FA 18:2

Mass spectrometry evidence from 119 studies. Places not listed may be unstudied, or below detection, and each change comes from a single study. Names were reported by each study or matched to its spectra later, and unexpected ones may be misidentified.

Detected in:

blood plasma (Homo sapiens)  19 studies
blood serum (Homo sapiens)  11 studies
liver (Mus musculus)  11 studies
skeletal muscle (Mus musculus)  4 studies
blood plasma (Mus musculus)  4 studies
blood serum (Mus musculus)  4 studies
urine (Homo sapiens)  3 studies
kidney (Mus musculus)  3 studies
retina (Mus musculus)  3 studies
cerebral cortex (Mus musculus)  3 studies
blood plasma (Rattus norvegicus)  3 studies
Huh-7 Lok cells (Homo sapiens)  2 studies
umbilical cord blood plasma (Homo sapiens)  2 studies
feces (Homo sapiens)  2 studies
heart (Mus musculus)  2 studies
white adipose tissue (Mus musculus)  2 studies
sciatic nerve (Mus musculus)  2 studies
bone marrow-derived macrophages (Mus musculus)  2 studies
basal ganglia (Mus musculus)  2 studies
cerebellum (Mus musculus)  2 studies
hippocampus (Mus musculus)  2 studies
hypothalamus (Mus musculus)  2 studies
medulla (Mus musculus)  2 studies
midbrain (Mus musculus)  2 studies
olfactory bulb (Mus musculus)  2 studies
pons (Mus musculus)  2 studies
thalamus (Mus musculus)  2 studies
lung airways (Mus musculus)  2 studies
lung (Mus musculus)  2 studies
liver (Rattus norvegicus)  2 studies
eggs (Aedes albopictus)  1 study
aerial parts (Arabidopsis thaliana)  1 study
follicular fluid (Bos taurus)  1 study
blood serum (Bos taurus)  1 study
duodenum (Canis lupus familiaris)  1 study
ileum (Canis lupus familiaris)  1 study
colon (Canis lupus familiaris)  1 study
rectum (Canis lupus familiaris)  1 study
Abram cells (Canis lupus familiaris)  1 study
Angus cells (Canis lupus familiaris)  1 study
Bliley cells (Canis lupus familiaris)  1 study
CML10C2 cells (Canis lupus familiaris)  1 study
CML6M cells (Canis lupus familiaris)  1 study
CMT12 cells (Canis lupus familiaris)  1 study
CMT27 cells (Canis lupus familiaris)  1 study
CTAC cells (Canis lupus familiaris)  1 study
Cindy-HSA cells (Canis lupus familiaris)  1 study
DH82 cells (Canis lupus familiaris)  1 study
Den-HSA cells (Canis lupus familiaris)  1 study
Gracie cells (Canis lupus familiaris)  1 study
HMPOS cells (Canis lupus familiaris)  1 study
Kinsey cells (Canis lupus familiaris)  1 study
Moresco cells (Canis lupus familiaris)  1 study
Nike cells (Canis lupus familiaris)  1 study
OS24 cells (Canis lupus familiaris)  1 study
OSA8 cells (Canis lupus familiaris)  1 study
PARKS cells (Canis lupus familiaris)  1 study
STSA-1 cells (Canis lupus familiaris)  1 study
Tyler1 cells (Canis lupus familiaris)  1 study
Tyler2 cells (Canis lupus familiaris)  1 study
Yamane cells (Canis lupus familiaris)  1 study
mother bulb (Corydalis yanhusuo)  1 study
son bulb (Corydalis yanhusuo)  1 study
larva (Danio rerio)  1 study
soymilk (Glycine max)  1 study
scalp (Homo sapiens)  1 study
kidney (Homo sapiens)  1 study
bronchoalveolar lavage fluid (Homo sapiens)  1 study
white adipose tissue (Homo sapiens)  1 study
Huh7 cells (Homo sapiens)  1 study
subcutaneous adipose tissue (Homo sapiens)  1 study
GSC 8-11 cells (Homo sapiens)  1 study
pancreatic cyst fluid (Homo sapiens)  1 study
skeletal muscle (Homo sapiens)  1 study
muscle (Homo sapiens)  1 study
liver (Homo sapiens)  1 study
K562 cells (Homo sapiens)  1 study
iPSC-derived cardiomyocytes (Homo sapiens)  1 study
fibroblasts (Homo sapiens)  1 study
hepatocytes (Homo sapiens)  1 study
cord blood plasma (Homo sapiens)  1 study
left ventricle (Homo sapiens)  1 study
A549 cells (Homo sapiens)  1 study
A549 cells (Homo sapiens with Rickettsia parkeri)  1 study
cerebrospinal fluid (Homo sapiens)  1 study
HCT116 spheroids (Homo sapiens)  1 study
HT-29 spheroids (Homo sapiens)  1 study
blood (Homo sapiens)  1 study
mammary epithelial stem-like cells (Homo sapiens)  1 study
temporal cortex (Brodmann area 38) (Homo sapiens)  1 study
MDS-L cells (Homo sapiens)  1 study
liver (Macaca fascicularis)  1 study
blood serum (Macaca fascicularis)  1 study
hepatic portal vein serum (Macaca fascicularis)  1 study
brain (Mesocricetus auratus)  1 study
adrenal gland (Mus musculus)  1 study
brain (Mus musculus)  1 study
brown adipose tissue (Mus musculus)  1 study
ear skin (Mus musculus)  1 study
eye (Mus musculus)  1 study
feces (Mus musculus)  1 study
small intestine (Mus musculus)  1 study
testis (Mus musculus)  1 study
gastric antrum (Mus musculus)  1 study
gastric corpus (Mus musculus)  1 study
dorsal root ganglion (Mus musculus)  1 study
epididymal adipose tissue (Mus musculus)  1 study
soft tissue sarcoma (Mus musculus)  1 study
NIH-3T3 cells (Mus musculus)  1 study
colon (Mus musculus)  1 study
spleen (Mus musculus)  1 study
skeletal muscle (tibialis anterior) (Mus musculus)  1 study
skeletal muscle (upper arm) (Mus musculus)  1 study
4T1 cells (Mus musculus)  1 study
blood serum (Mus musculus with Toxoplasma gondii)  1 study
lung (Mus musculus with Mycobacterium tuberculosis)  1 study
melanoma tumor (Mus musculus)  1 study
blood plasma (Mus musculus with Mus musculus)  1 study
inguinal adipose tissue (Mus musculus)  1 study
perigonadal adipose tissue (Mus musculus)  1 study
heart ventricle (Mus musculus)  1 study
liver tumor (Mus musculus)  1 study
extensor digitorum longus muscle (Mus musculus)  1 study
soleus muscle (Mus musculus)  1 study
cerebrum (Mus musculus)  1 study
CD8+ T cells (Mus musculus)  1 study
spleen (Myotis lucifugus)  1 study
spleen (Myotis lucifugus with Pseudogymnoascus destructans)  1 study
white adipose tissue (Myotis lucifugus)  1 study
aerial parts (Oryza sativa)  1 study
almond milk (Prunus dulcis)  1 study
distal colon (Rattus norvegicus)  1 study
colon (Rattus norvegicus)  1 study
intestinal neoplasm (Rattus norvegicus)  1 study
blood serum (Rattus norvegicus)  1 study
hippocampus (Rattus norvegicus)  1 study
heart (Rattus norvegicus)  1 study
lung (Rattus norvegicus)  1 study
brown adipose tissue (Rattus norvegicus)  1 study
white adipose tissue (Rattus norvegicus)  1 study
urine (Rattus norvegicus)  1 study
kidney (Rattus norvegicus)  1 study
cultured cells (Salmonella enterica)  1 study
aerial parts (Solanum melongena)  1 study
optic chiasm (Xenopus laevis)  1 study
optic tectum (Xenopus laevis)  1 study

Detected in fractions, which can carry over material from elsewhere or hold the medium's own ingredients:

skeletal muscle, mitochondria (Homo sapiens)  1 study
frontal cortex, extracellular vesicles (Homo sapiens)  1 study
gastric corpus, isolated glands (Mus musculus)  1 study
heart, mitochondria (Mus musculus)  1 study
gastrocnemius muscle, mitochondria (Rattus norvegicus)  1 study
kidney cortex, mitochondria (Rattus norvegicus)  1 study

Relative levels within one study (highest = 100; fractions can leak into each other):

Mus musculus: hypothalamus 100, thalamus 58, hippocampus 55, pons 51, down to cerebellum 20

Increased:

db/db diabetic vs db/m control [blood plasma of mice]: 3.7x (n=5)
delivery vs first trimester [maternal blood plasma from pregnant women]: 1.7x (n=56)
delivery vs first trimester [plasma of pregnant women]: 2x (n=44)
72 h after total body irradiation vs before irradiation [blood plasma of patients receiving hematopoietic stem cell transplantation]: 1.8x (n=36)
high-fat diet vs low-fat control diet, after meal [blood plasma of rats fed a high-fat diet vs blood plasma of rats fed a low-fat control diet]: 1.9x (n=10)
streptozotocin-induced diabetes (16 weeks) vs non-diabetic vehicle [blood plasma of adult male FVB/NJ mice]: 2.6x (n=6)
secondary progressive MS vs benign MS [serum of patients with multiple sclerosis]: 1.5x (n=13)
acetylated LDL preload vs untreated [bone marrow-derived macrophages from male C57BL/6J mice]: 2.5x (n=4)
TLR4 ligand (48 h) vs untreated [bone marrow-derived macrophages from male C57BL/6J mice]: 1.6x (n=4)
TLR4 ligand vs untreated [bone marrow-derived macrophages from C57BL/6J mice, wild-type]: 1.6x (n=4)
TLR4 ligand plus interferon-gamma vs untreated [bone marrow-derived macrophages from C57BL/6J mice, wild-type]: 1.6x (n=4)
LPS priming and ATP stimulation vs untreated [bone marrow-derived macrophages from mice, cultured with L929-conditioned medium]: 26x (n=4)
AOM vs control [colon of rats]: 1.5x (n=3)
high-fat diet vs control diet, at 24 weeks [dorsal root ganglia of male C57BL/6 mice]: 1.6x (n=10)
1000 nM methotrexate (24 h) vs vehicle [human K562 cells]: 2.4x (n=10)
db/db diabetic vs db/m control [sciatic nerve of mice]: 1.7x (n=10)
high-fat diet vs control diet, at 16 weeks [sciatic nerve of male C57BL/6 mice]: 2.1x (n=10)
high-fat diet vs control diet, at 24 weeks [sciatic nerve of male C57BL/6 mice]: 3.4x (n=9)
9 Gy irradiation vs not irradiated, both saline-infused [spleen of mice]: 1.8x (n=4)
10 Gy irradiation vs not irradiated, both saline-infused [spleen of mice]: 2.2x (n=4)
7 Gy irradiation vs not irradiated, both iron-infused [spleen of mice]: 2.1x (n=5)
10 Gy irradiation vs not irradiated, both iron-infused [spleen of mice]: 1.7x (n=5)
11 Gy irradiation vs not irradiated, both iron-infused [spleen of mice]: 1.7x (n=5)
linoleic acid vs untreated, wild-type cells [mitochondria isolated from human U2OS cells]: 2.8x (n=4)
linoleic acid vs untreated, FADS2 knockout cells [mitochondria isolated from human U2OS cells]: 6.6x (n=4)
focal segmental glomerulosclerosis vs healthy [human urine]: 3.3x (n=9)
minimal change disease vs healthy [human urine]: 6.8x (n=10)

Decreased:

lauric acid-rich diet vs normal chow, both with vehicle [plasma of female mice with experimental autoimmune encephalomyelitis]: 5.7x (n=9)
after meal vs before meal, control low-fat diet [blood plasma of rats fed a low-fat control diet]: 2.5x (n=10)
alkylglycerol diet vs standard chow, in dilated cardiomyopathy [blood plasma of 26-week-old female mice]: 2x (n=7)
JX06 vs no JX06, both LPS-primed and ATP-stimulated [bone marrow-derived macrophages from mice, cultured with L929-conditioned medium]: 1.7x (n=4)
SART1 knockout liver tumors vs wild type liver, at 18 months [liver tumors of male Alb-Cre mice aged 18 months vs livers of male Alb-Cre mice aged 18 months]: 1.8x (n=3)
db/db diabetic vs db/m control [retina of mice]: 1.6x (n=10)
mdx/mTR vs wild type [tibialis anterior muscle of mice]: 2.2x (n=6)